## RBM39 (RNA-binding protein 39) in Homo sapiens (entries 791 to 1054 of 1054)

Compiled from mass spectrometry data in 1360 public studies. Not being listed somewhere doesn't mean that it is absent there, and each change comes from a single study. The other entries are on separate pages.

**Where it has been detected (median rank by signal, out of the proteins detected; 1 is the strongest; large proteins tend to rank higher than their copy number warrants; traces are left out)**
• ABC-1 cells — #2300 of 3300 (1 study)
• left ventricle — #3000 of 5600 (4 studies, 2200 to 3400)
• brainstem — #2600 of 4000 (1 study)
• parietal cortex — #2500 of 3700 (1 study)
• interventricular septum — #3000 of 5400 (1 study)
• temporal cortex — #3000 of 5300 (1 study)
• synovial membrane — #3600 of 7000 (1 study)
• CA1 region of hippocampus — #3200 of 5300 (1 study)
• perirhinal cortex — #3200 of 4900 (1 study)
• substantia nigra — #3200 of 5000 (2 studies)
• right atrium — #3400 of 5200 (2 studies, 3300 to 3400)
• hippocampus — #3200 of 4800 (1 study)
• left atrium — #3600 of 5300 (1 study)

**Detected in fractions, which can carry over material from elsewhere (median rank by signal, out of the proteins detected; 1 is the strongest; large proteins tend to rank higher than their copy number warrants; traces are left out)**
• HEK293F cells, nucleus — #78 of 5100 (1 study)
• U2OS cells, SDS-insoluble fraction — #46 of 1000 (1 study)
• BEAS-2B cells, nucleus — #140 of 3600 (1 study)
• REH cells, nucleus — #100 of 1400 (1 study)
• Jurkat cells, nucleus — #130 of 1900 (1 study)
• KU812 cells, RNA-binding proteome — #120 of 1400 (1 study)
• U2OS cells, chromatin — #190 of 3600 (2 studies, 74 to 300)
• HAP1 cells, nucleus — #160 of 2400 (1 study)
• HEK293 cells, exported nanoparticle-condensate complexes — #180 of 2500 (1 study)
• HEK293T cells, SDS-insoluble fraction — #61 of 280 (1 study)
• naive pluripotent stem cells, chromatin — #280 of 5600 (1 study)
• HEK293 cells, polysome fractions 9-10 — #200 of 2900 (1 study)
• SU-DHL-5 cells, chromatin — #230 of 3400 (1 study)
• KBM-7 cells, chromatin — #220 of 3200 (1 study)
• HL-60 cells, nucleus — #150 of 1300 (1 study)
• fibroblasts, nucleus — #340 of 6600 (1 study)
• fibroblasts, nucleus (Homo sapiens with Murine respirovirus) — #350 of 6600 (1 study)
• HEK293 cells, nucleoplasm — #280 of 3700 (2 studies, 260 to 300)
• rhabdomyosarcoma cells, membranes — #340 of 4500 (1 study)
• Huh7 cells, polysomes (Homo sapiens with Dengue virus) — #160 of 880 (1 study)
• SupT1 cells, virions (Homo sapiens with Human immunodeficiency virus 1) — #100 of 370 (1 study)
• U2OS cells, nucleus — #300 of 3100 (1 study)
• RPE1 cells, DNA-protein cross-links — #250 of 2200 (1 study)
• HCT116 cells, nucleus — #310 of 3100 (4 studies, 210 to 610)
• Huh7 cells, nucleus — #360 of 4200 (1 study)
• HEK293 cells, Sarkosyl-soluble fraction — #320 of 3300 (1 study)
• HD-MB03 cells, nucleus — #280 of 2200 (1 study)
• Huh7 cells, polysomes (Homo sapiens with Zika virus) — #190 of 960 (1 study)
• HEK293 cells, polysome fractions 11-20 — #290 of 2300 (1 study)
• H1299 cells, nuclear inclusions — #360 of 3300 (1 study)
• HEK293T cells, polyG inclusions — #140 of 520 (1 study)
• HEK293T cells, microsomes — #510 of 6400 (1 study)
• Huh7 cells, polysomes (Homo sapiens with Poliovirus) — #200 of 990 (1 study)
• MDA-MB-231 cells, nucleus — #440 of 4600 (1 study)
• RPE1 cells, chromatin — #460 of 4600 (1 study)
• fetal cortex cerebroids, soluble ECM fraction — #370 of 2800 (1 study)
• RS4;11 cells, cell surface — #360 of 2600 (1 study)
• virions (Zaire ebolavirus with Homo sapiens) — #410 of 3300 (1 study)
• engineered vascular tissue, ECM-enriched extract (guanidine) — #640 of 7800 (1 study)
• HEK293 cells, nucleus — #260 of 1200 (1 study)
• HF-TERT fibroblasts, cell surface (Homo sapiens with human cytomegalovirus) — #320 of 1700 (1 study)
• BEL-1 cells, cell surface — #380 of 2300 (1 study)
• SH-SY5Y cells, cell surface — #390 of 2300 (1 study)
• K562 cells, NP-40-soluble fraction — #610 of 5400 (1 study)
• AGS cells, extracellular vesicles — #320 of 1400 (1 study)
• foreskin fibroblasts, nucleus — #560 of 4500 (1 study)
• KOPN-8 cells, cell surface — #390 of 2100 (1 study)
• HEK293F cells, sucrose cushion pellet — #390 of 2000 (1 study)
• Huh7 cells, polysomes — #270 of 990 (1 study)
• HEK293T cells, REEP5-positive ER membrane vesicles — #540 of 3700 (1 study)
• PC-3 cells, membranes — #600 of 4600 (1 study)
• AMO-1 cells, cell surface — #460 of 2600 (3 studies, 460 to 470)
• REH cells, cell surface — #440 of 2300 (1 study)
• HEK293 cells, chromatin — #620 of 4500 (1 study)
• RPMI 8226 cells, cell surface — #510 of 2900 (2 studies, 460 to 560)
• ARH-77 cells, cell surface — #480 of 2500 (1 study)
• EBV B lymphoblastoid cells, cell surface — #500 of 2700 (1 study)
• BLaER1 cells, chromatin — #660 of 4800 (1 study)
• PNT2 cells, membranes — #530 of 3000 (1 study)
• L363 cells, cell surface — #540 of 3000 (1 study)
• K562 cells, lysosomes — #610 of 3700 (1 study)
• MM.1S cells, cell surface — #540 of 2900 (1 study)
• plasma cells, cell surface — #600 of 3500 (1 study)
• HCT116 cells, membranes — #500 of 2400 (1 study)
• IMR-90 cells, insoluble fraction — #890 of 7300 (1 study)
• U2OS cells, microtubule-enriched residue — #560 of 2800 (1 study)
• 16HBE14o- cells, microvesicles — #650 of 3800 (1 study)
• kidney organoids, extracellular matrix — #630 of 3500 (1 study)
• BV-173 cells, cell surface — #530 of 2500 (1 study)
• foreskin fibroblasts, cytoplasm — #870 of 5900 (1 study)
• HEK293F cells, cytoplasm — #890 of 5700 (1 study)
• NCI-H358 cells in decellularized lung scaffold, extracellular matrix extract (Homo sapiens with Rattus norvegicus) — #640 of 3000 (1 study)
• SEM cells, cell surface — #580 of 2400 (1 study)
• KM12L4a cells, culture medium — #630 of 2700 (1 study)
• HEK293T cells, mitochondria — #640 of 2700 (1 study)
• SUP-B15 cells, cell surface — #600 of 2300 (1 study)
• HEK293T cells, extracellular vesicles — #570 of 2100 (3 studies, 570 to 940)
• myeloma plasma cells, cell surface — #560 of 2000 (1 study)
• AC16 cells, extracellular vesicles — #570 of 2000 (1 study)
• T128 cells, cell surface — #660 of 2800 (1 study)
• iPSC-derived cortical neurons, insoluble fraction — #720 of 3200 (1 study)
• MCF7 cells, extracellular vesicles — #660 of 2600 (1 study)
• SK-BR-3 cells, membranes — #630 of 2500 (1 study)
• MIA PaCa-2 cells, membranes — #620 of 2300 (1 study)
• KG-1a cells, SMA-resistant membranes — #670 of 2700 (1 study)
• HEK293 cells, cytosol — #830 of 3500 (1 study)
• pancreatic cancer cell lines, nucleus — #760 of 2800 (1 study)
• HCT116 cells, cytoplasm — #840 of 3200 (1 study)
• kidney organoids, cellular fraction — #970 of 4100 (1 study)
• neuroblastoma xenograft, plasma membrane — #1100 of 4500 (1 study)
• Huh7 cells, cytoplasm — #1200 of 5700 (1 study)
• KE-37 cells, centrosomes — #860 of 3000 (1 study)
• NCCIT cells, membranes — #930 of 3400 (1 study)
• HEK293F cells, cytosol — #860 of 2900 (1 study)
• BEAS-2B cells, cytoplasm — #1000 of 3800 (1 study)
• LAPC-4 cells, extracellular vesicles — #1200 of 5600 (1 study)
• cerebral cortex, microvessels — #1300 of 6100 (1 study)
• HEK293 cells, soluble fraction — #1100 of 4300 (1 study)
• glioblastoma cells, mitochondria-associated membranes — #1500 of 7500 (1 study)
• Jurkat cells, extracellular vesicles — #1100 of 4100 (2 studies, 1100 to 1200)
• HEK293 cells, mitochondria — #1500 of 7000 (2 studies, 1300 to 1600)
• engineered vascular tissue, soluble extract — #1600 of 8100 (1 study)
• HBEC34-KT cells, culture medium — #1300 of 5000 (1 study)
• NGP cells, plasma membrane — #1400 of 5500 (1 study)
• IMR-90 cells, soluble fraction — #1700 of 7100 (1 study)
• 16HBE14o- cells, microvesicles (Homo sapiens with Mycobacteroides abscessus) — #1400 of 4500 (1 study)

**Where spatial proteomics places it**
• nucleus — U2OS cells, NCI-H2009 cells, NCI-H727 cells, liver, SGBS adipocytes, SGBS preadipocytes, THP-1 cells, HCT116 cells, CFBE41o- cells

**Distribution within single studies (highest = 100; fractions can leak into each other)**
• PC-3 cells 100, RERF-LC-KJ cells 49, ABC-1 cells 13
• HCC1937 cells 100, MDA-MB-453 cells 83, SUM185PE cells 62, HCC2157 cells 49, down to BT-549 cells 28
• embryoid bodies 100, induced pluripotent stem cells 95, foreskin fibroblasts 56
• RS4;11 cells cell surface 100, REH cells cell surface 78, BEL-1 cells cell surface 71, KOPN-8 cells cell surface 71, down to TOM-1 cells cell surface 28
• 2102Ep cells 100, embryonic stem cells 92, foreskin fibroblasts 48
• striatum 100, lateral ganglionic eminence 94, cerebral cortex 80, medial ganglionic eminence 80, down to spinal cord 39
• PNT2 cells membranes 100, SK-BR-3 cells membranes 79, Caco-2 cells membranes 36
• induced pluripotent stem cells 100, iPSC-derived endothelial cells 38, HUVEC 29
• fractions of trophectoderm stem cells: whole 100, nanovesicles 51
• stromal vascular fraction 100, adipocytes 39, white adipose tissue 37
• HEK293T cells 100, U2OS cells 78, HCT116 cells 75, RPE1 cells 53
• SW1990 cells 100, HPAC cells 96, MIA PaCa-2 cells 95, AsPC-1 cells 87, down to PANC-1 cells 45
• GIN8 cells membranes 100, astrocytes membranes 88, GIN28 cells membranes 70, GIN31 cells membranes 38
• fractions of neural stem cells: nucleus 100, whole 32, cytosol 19
• fractions of MDA-MB-231 cells: small extracellular vesicles 100, blebbisomes 42, large extracellular vesicles 37, motile vesicles 25

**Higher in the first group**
• triple-negative breast tumor vs matched adjacent non-tumor tissue [surgically resected breast tissue from patients with triple-negative breast cancer]: 2-fold (n=9)
• colorectal adenocarcinoma vs matched benign colonic mucosa [colorectal adenocarcinoma tissue of colorectal cancer patients vs colonic mucosa of colorectal cancer patients]: 1.6-fold (n=15)
• neoplastic parenchyma vs histologically healthy acinar parenchyma [microdissected parenchymal regions of pancreas from pancreatic ductal adenocarcinoma patients]: 3.7-fold (n=9)
• invasive carcinoma vs FOXJ1-negative epithelium [laser-microdissected epithelial cells from human fallopian tube lesions and high-grade serous carcinoma]: 1.5-fold (n=6)
• heat shock vs control [crude chromatin fraction of human HEK293 cells]: 1.5-fold (n=3)
• MLN4924 vs DMSO in complete medium [human HEK293T cells]: 1.5-fold (n=4)
• vaccinia virus infection (18 h) vs mock [human HFFF-TERT fibroblasts, cell-surface glycoprotein enrichment]: 1.5-fold (n=2)
• DMAG-17 (3 days) vs untreated [proliferative early-passage human IMR90 lung fibroblasts]: 1.7-fold (n=3)
• iPSC 201B7 vs parental dermal fibroblasts [human induced pluripotent stem cells 201B7 vs human dermal fibroblasts HDF1388 in culture]: 2.6-fold (n=3)
• JC polyomavirus infection (day 14) vs mock infection [small extracellular vesicles from the supernatant of human iPSC-derived astrocytes]: 3.8-fold (n=4)
• JC polyomavirus infection (day 21) vs mock infection [small extracellular vesicles from the supernatant of human iPSC-derived astrocytes]: 6.2-fold (n=4)
• day 5 vs day 0 of doxycycline-induced NGN3 differentiation [human NGN3-inducible iPSC-derived neurons (NGN3m line) differentiated in culture]: 1.7-fold (n=3)
• polyomavirus BK nephropathy vs stable graft function control [formalin-fixed paraffin-embedded kidney transplant biopsies from patients]: quantified only in BK nephropathy (n=5, technical repeats)
• hepatocellular carcinoma tumor vs adjacent non-tumor tissue [liver tissue from patients with hepatocellular carcinoma]: 2.1-fold (n=124)
• lymphocyte-rich hepatocellular carcinoma vs adjacent normal tissue [formalin-fixed paraffin-embedded liver tissue from patients with hepatocellular carcinoma]: 1.6-fold (n=13)
• co-culture with neural progenitor cells vs spheroids alone [human MCF-7 breast cancer cells FACS-sorted from 3D spheroids]: 1.5-fold (n=4)
• SETDB1 knockdown vs control siRNA, both with TGFb1 [conditioned medium of immortalized Duchenne muscular dystrophy human myotubes]: quantified only in siSETDB1 + TGFb (n=3)
• acinar cell carcinoma vs normal [formalin-fixed paraffin-embedded pancreas tissue from people]: 2.9-fold (n=9)
• pancreatoblastoma vs normal [formalin-fixed paraffin-embedded pancreas tissue from people]: 3.6-fold (n=9)
• pancreatic ductal adenocarcinoma vs normal [formalin-fixed paraffin-embedded pancreas tissue from people]: 1.6-fold (n=9)
• semantic dementia vs non-demented controls [laser-microdissected grey matter of temporal cortex from human post-mortem brain]: 1.8-fold (n=22)
• TNF plus Smac mimetic plus IDN-6556 (3 h) vs untreated [culture supernatant of human U937 cells]: 2.9-fold (n=4)
• TNF plus Smac mimetic plus IDN-6556 (7 h) vs untreated [culture supernatant of human U937 cells]: 6-fold (n=4)
• IDN-6556 added to TNF plus Smac mimetic (7 h) [culture supernatant of human U937 cells]: 2.4-fold (n=4)

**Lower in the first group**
• bleomycin (60 ug/mL, 72 h) vs DMSO control [human A549 lung adenocarcinoma cells]: 1.8-fold (n=5)
• TWS119 (7 µmol/L) vs DMSO [chronically stimulated human primary CD8+ T cells expanded in culture]: 1.7-fold (n=3)
• cortical organoids (IDMA medium) vs undifferentiated iPSCs [10-week cortical organoids differentiated from human induced pluripotent stem cells vs human induced pluripotent stem cells (UCLiOO017-A-1 line)]: 1.8-fold (n=3)
• cortical organoids (BrainPhys medium) vs undifferentiated iPSCs [10-week cortical organoids differentiated from human induced pluripotent stem cells vs human induced pluripotent stem cells (UCLiOO017-A-1 line)]: 1.8-fold (n=3)
• conversion into adipocyte-like cells vs non-converted fibroblasts [normal human dermal fibroblasts cultured in vitro]: 3.1-fold (n=6)
• 90 days of differentiation vs undifferentiated stem cells [human neocortex-derived neuroepithelial stem cell cultures]: 2-fold (n=3)
• YRDC knockdown vs control knockdown, both in high threonine medium [human GSC456 glioblastoma stem cells]: 1.3-fold (n=4)
• CB039 (24 h) vs DMSO [human HCT-116 colon cancer cells]: 5-fold (n=4)
• CB093 (24 h) vs DMSO [human HCT-116 colon cancer cells]: 3.5-fold (n=4)
• indisulam (24 h) vs DMSO [human HCT116 cells]: 11-fold (n=6)
• Httex1 72Q-GFP vs GFP alone [urea-soluble insoluble fraction of human HEK293 cells transfected with huntingtin exon 1 constructs]: 1.6-fold (n=3)
• cysteine-free medium vs complete medium (24 h) [human HEK293T cells]: 1.6-fold (n=4)
• day 12 of hepatogenic differentiation vs day 0 undifferentiated [human induced pluripotent stem cells undergoing hepatogenic differentiation]: 2.6-fold (n=4)
• day 12 of HC3X differentiation vs day 0 undifferentiated [human induced pluripotent stem cells undergoing hepatogenic differentiation]: 2.7-fold (n=4)
• day 20 of HC3X differentiation vs day 0 undifferentiated [human induced pluripotent stem cells undergoing hepatogenic differentiation]: 3.5-fold (n=4)
• HNF4A DNA-binding domain deletion vs wild type, at day 16 [immature hepatocytes (day 16 of differentiation) derived from human embryonic stem cells]: 2.1-fold (n=4)
• ionizing radiation-induced senescence vs proliferating cells [human hTERT RPE-1 retinal pigment epithelial cells]: 2.5-fold (n=4)
• day 1 vs day 0 of neuronal differentiation [H9 human embryonic stem cells differentiating into induced neurons by NGN2 induction]: 1.8-fold (n=2)
• day 2 vs day 0 of neuronal differentiation [H9 human embryonic stem cells differentiating into induced neurons by NGN2 induction]: 1.9-fold (n=2)
• day 4 vs day 0 of neuronal differentiation [H9 human embryonic stem cells differentiating into induced neurons by NGN2 induction]: 1.4-fold (n=2)
• day 6 vs day 0 of neuronal differentiation [H9 human embryonic stem cells differentiating into induced neurons by NGN2 induction]: 1.4-fold (n=2); this study has 3 more such comparisons
• 9 days of differentiation vs undifferentiated iPSCs [human iPSC-derived NGN2-induced glial-free excitatory neurons (igNeurons) differentiated from iPSCs]: 1.7-fold (n=3)
• day 40 neurons vs undifferentiated iPSCs [human iPSC-derived NGN2-induced glial-free excitatory neurons (igNeurons) differentiated from iPSCs]: 4.5-fold (n=3)
• day 60 vs day 5 of maturation, wild type [human iPSC-derived cardiomyocytes]: 2.2-fold (n=3)
• day 60 vs day 5 of maturation, cTnC D65A mutant [human iPSC-derived cardiomyocytes]: 1.6-fold (n=3)
• iPSC-derived endothelial cells (day 21) vs undifferentiated iPSCs [human iPSC-derived endothelial cells vs human induced pluripotent stem cells]: 2.4-fold (n=3)
• day 14 of neuronal differentiation vs undifferentiated iPSCs [human KOLF2.1J iPSCs differentiated into neurons in culture]: 1.5-fold (n=5)
• day 21 of neuronal differentiation vs undifferentiated iPSCs [human KOLF2.1J iPSCs differentiated into neurons in culture]: 1.6-fold (n=5)
• day 28 of neuronal differentiation vs undifferentiated iPSCs [human KOLF2.1J iPSCs differentiated into neurons in culture]: 1.6-fold (n=5)
• day 13 of differentiation vs day 0 iPSCs [human Ff-I01 iPSCs differentiated into hepatocyte-like cells in 2D culture]: 1.4-fold (n=3)
• day 17 of differentiation vs day 0 iPSCs [human Ff-I01 iPSCs differentiated into hepatocyte-like cells in 2D culture]: 1.5-fold (n=2)
• day 21 of differentiation vs day 0 iPSCs [human Ff-I01 iPSCs differentiated into hepatocyte-like cells in 2D culture]: 2-fold (n=3)
• heat shock (0 h recovery) vs mock shock [NP-40-soluble proteins of human K562 cells]: 1.5-fold (n=3)
• heat shock (1 h recovery) vs mock shock [NP-40-soluble proteins of human K562 cells]: 1.5-fold (n=3)
• heat shock (2 h recovery) vs mock shock [NP-40-soluble proteins of human K562 cells]: 1.5-fold (n=3)
• heat shock (3 h recovery) vs mock shock [NP-40-soluble proteins of human K562 cells]: 1.3-fold (n=3)
• MYLIP knockdown vs non-targeting control [lysosomes isolated by Lyso-IP from human K562 CRISPRi cells (total lysosomal extract)]: 1.4-fold (n=3)
• ATP6V1E1 knockdown vs non-targeting control [lysosomes isolated by Lyso-IP from human K562 CRISPRi cells (total lysosomal extract)]: 3.7-fold (n=3)
• differentiation day 4 (96 h) vs proliferating myoblasts (day -1) [immortalized human KM155C25 skeletal muscle satellite cells]: 1.3-fold (n=3)
• RUNX1 depletion vs control [RNA-crosslinked protein interphase (OOPS) from human KU812 cells]: 1.4-fold (n=3)
• palbociclib (7 days) vs DMSO, in serum-containing medium [human MDA-MB-231 breast cancer cells]: 2.1-fold (n=2)
• palbociclib (7 days) vs DMSO, serum-free medium for the last 24 h [human MDA-MB-231 breast cancer cells]: 1.8-fold (n=3)
• palbociclib (7 days) vs DMSO [serum-free culture medium of human MDA-MB-231 breast cancer cells]: 1.4-fold (n=3)
• formalin-fixed paraffin-embedded vs fresh frozen preservation [WHO grade I meningioma tumour tissue from patients]: 1.7-fold (n=8)
• PMA vs untreated [human MO3.13 oligodendroglial cell line]: 2.1-fold (n=3)
• PC3 prostate cancer cells vs benign RWPE-1 cells, both in MEM [human PC3 prostate cancer cells vs human RWPE-1 benign prostate epithelial cells]: 2.4-fold (n=3)
• cisplatin-induced drug-resistant cells vs parental [single human PC3 prostate cancer cells]: 1.5-fold (n=72)
• JNJ-64619178 plus indisulam (96 h) vs DMSO [human PSN1 pancreatic cancer cells]: 1.6-fold (n=8)
• palbociclib 6 days vs 2 days [human RPE1 cells arrested in G1 with palbociclib]: 1.4-fold (n=3)
• palbociclib alone (enlarged) vs palbociclib plus Torin1 for 6 days [human RPE1 cells arrested in G1 with palbociclib]: 1.6-fold (n=3)
• enlarged cells vs contact-inhibited cells, both in palbociclib for 6 days [human RPE1 cells arrested in G1 with palbociclib]: 1.5-fold (n=3)
• differentiation for 10 days vs undifferentiated, wild type [human SH-SY5Y neuroblastoma cells]: 1.5-fold (n=3)
• MZ1-resistant vs parental [human SUM159 breast cancer cells]: 1.7-fold (n=4)
• 40 nM bis-HTE-dd-cGAMP for 18 h vs untreated [human THP-1 monocytic cells]: 1.9-fold (n=4)
• PMA-differentiated M0 macrophages vs undifferentiated THP-1 monocytes [PMA-differentiated human THP-1 macrophages vs human THP-1 cells]: 1.6-fold (n=3)
• reconditioning with whole blood vs decellularized [tissue-engineered human veins]: 1.4-fold (n=15)
• aging vs control [human WI-38 fibroblast cells]: 2.4-fold

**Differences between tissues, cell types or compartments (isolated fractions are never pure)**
• embryonal carcinoma cells vs foreskin fibroblasts [Homo sapiens]: 2.1-fold higher (n=3)
• late vs early endosomes, infected without amphotericin B [Homo sapiens A549 cells]: 2.1-fold lower (n=3)
• primary adipocytes vs stromal vascular fraction [Homo sapiens]: 2.5-fold lower (n=7)
• nucleus vs cytosol, resting cells [Homo sapiens CD4+ T cells]: 3.6-fold higher (n=3)
• isolated cerebral vessels vs bulk cortical tissue [cortical brain tissue of healthy adult humans]: 2.3-fold higher (n=4)
• nucleus vs cytoplasm in mock-infected cells [Homo sapiens cultured cells]: 22-fold higher (n=4)
• embryonic stem cells vs foreskin fibroblasts [Homo sapiens]: 1.9-fold higher (n=3)
• fibroblasts vs iPSCs [Homo sapiens]: 1.7-fold lower (n=3)
• foreskin fibroblasts vs H9 embryonic stem cells [Homo sapiens]: 1.5-fold lower (n=3)
• foreskin fibroblasts vs HS980 embryonic stem cells [Homo sapiens]: 1.6-fold lower (n=3)
• nuclear vs cytoplasmic fraction, mock-infected [Homo sapiens foreskin fibroblasts]: 2.1-fold higher (n=3)
• nuclear fraction vs cytoplasmic fraction [Homo sapiens HEK293F cells]: 13-fold higher (n=4)
• HUVECs vs iPSCs [Homo sapiens]: 3-fold lower (n=3)
• neurites vs somata, wild-type ZNF804A [Homo sapiens iPSC-derived cortical neurons]: 3.8-fold lower (n=5)
• CD44-negative GLAST-negative oligodendrocyte-like cells vs CD44-positive GLAST-positive astrocyte-like cells [sorted cells of the IDH1-mutant astrocytoma-derived line LGG275 after growth factor withdrawal]: 1.8-fold higher (n=3)
• MoVes vs small EVs [extracellular vesicles from human MDA-MB-231 breast cancer cells]: 3.1-fold lower (n=3)
• nucleus vs whole cell input [human neural stem cells]: 3.1-fold higher (n=4)
• nucleus vs cytosol [human neural stem cells]: 5.1-fold higher (n=4)
• skull vs pelvis [Homo sapiens]: 1.6-fold lower (n=15)
• skull vs vertebra [Homo sapiens]: 2-fold lower (n=15)
• spinal cord vs cerebral cortex [formalin-fixed paraffin-embedded mid-gestation human fetal brain tissue (14-16 gestational weeks)]: 2.2-fold lower (n=6)
• small extracellular vesicles vs cell lysate [human SW480 colorectal cancer cells]: quantified only in SW480 lysate (n=3)
• small membrane-bound remnants vs cell lysate [human SW480 colorectal cancer cells]: 2.7-fold lower (n=3)
• small membrane-bound remnants vs cell lysate [human SW620 colorectal cancer cells]: quantified only in SW620 lysate (n=3)
• whole adipose tissue vs stromal vascular fraction [Homo sapiens]: 2.6-fold lower (n=7)

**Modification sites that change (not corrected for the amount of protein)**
• S117 phosphorylation (Q14498): DYRK1A(WT)-SFB overexpression vs parental [human RPE-1 retinal pigment epithelial cells]: 2.1-fold lower (n=4)
• S117 phosphorylation (Q14498): kinase-dead DYRK1A(K188R)-SFB vs wild-type DYRK1A-SFB overexpression [human RPE-1 retinal pigment epithelial cells]: 1.8-fold higher (n=4)
• S117 phosphorylation (Q14498): 8 days vs 0 min of differentiation [human pluripotent stem cells differentiating into cerebral organoids]: 2.3-fold higher (n=4)
• S117 phosphorylation (Q14498): LB-100 (4 µM, 12 h) vs untreated [human SW-480 colorectal adenocarcinoma cells]: 2.6-fold higher (n=4)
• S127 phosphorylation (Q14498): LB-100 (4 µM, 12 h) vs untreated [human SW-480 colorectal adenocarcinoma cells]: 3.5-fold higher (n=4)
• S127 and/or S129 phosphorylation (Q14498): 2 µM rosiglitazone vs solvent control [differentiated human SGBS adipocytes at day 12]: quantified only in rosiglitazone (n=4)
• S136 phosphorylation (Q14498): CT45 siRNA vs control siRNA, carboplatin [human 59M ovarian cancer cells]: 1.7-fold lower (n=4)
• S136 phosphorylation (Q14498): z-VAD-FMK added to carfilzomib vs carfilzomib alone [human MM.1S multiple myeloma cells]: 1.9-fold lower (n=3)
• S136 phosphorylation (Q14498): cisplatin for 24 h vs untreated, V5 control cells [human OVCAR5 ovarian cancer cells]: 1.7-fold higher (n=4)
• S136 phosphorylation (Q14498): okadaic acid vs untreated [human retinal pigment epithelial cells]: 1.4-fold lower (n=3)
• S334 phosphorylation (Q14498): cisplatin for 24 h vs untreated, V5-CT45 cells [human OVCAR5 ovarian cancer cells]: 2.1-fold higher (n=4)
• S334 phosphorylation (Q14498): DYRK1B-SFB overexpression (doxycycline, 36 h) vs DYRK1B control line [human RPE1 epithelial cells]: 1.8-fold higher (n=2)
• S334 and/or S337 phosphorylation (Q14498): doxycycline-induced KRAS G12D vs vehicle [human iPSC-derived alveolar epithelial type 2 cells carrying doxycycline-inducible KRAS G12D]: 1.3-fold lower (n=4)
• S337 phosphorylation (Q14498): cisplatin for 24 h vs untreated, V5-CT45 cells [human OVCAR5 ovarian cancer cells]: 2.1-fold higher (n=4)
• S337 phosphorylation (Q14498): okadaic acid vs untreated [human retinal pigment epithelial cells]: 1.5-fold higher (n=3)
• S337 phosphorylation (Q14498): DYRK1A(WT)-SFB overexpression vs parental [human RPE-1 retinal pigment epithelial cells]: 1.4-fold lower (n=4)
• S341 phosphorylation (Q14498): DYRK1B-SFB overexpression (doxycycline, 36 h) vs DYRK1B control line [human RPE1 epithelial cells]: 1.6-fold lower (n=2)
• S97 phosphorylation (Q14498): monkeypox virus infection (24 h) vs mock [human foreskin fibroblast HFF-1 cells]: 1.7-fold lower (n=5)
• S97 phosphorylation (Q14498): pancreatic tumor vs non-tumor tissue [human pancreatic tissue]: 3.2-fold higher (n=15)
• S97 phosphorylation (Q14498): differentiated adipocytes (solvent) vs preadipocytes [differentiated human SGBS adipocytes at day 12 vs human SGBS preadipocytes]: 13-fold lower (n=4)
• S97 phosphorylation (Q14498): 8 days vs 0 min of differentiation [human pluripotent stem cells differentiating into cerebral organoids]: 1.3-fold higher (n=4)
• T330 phosphorylation (Q14498): DYRK1B-SFB overexpression (doxycycline, 36 h) vs DYRK1B control line [human RPE1 epithelial cells]: 1.8-fold higher (n=2)
• T354 phosphorylation (Q14498): 10% serum (10 min) vs untreated [human HaCaT cells]: 26-fold higher (n=4)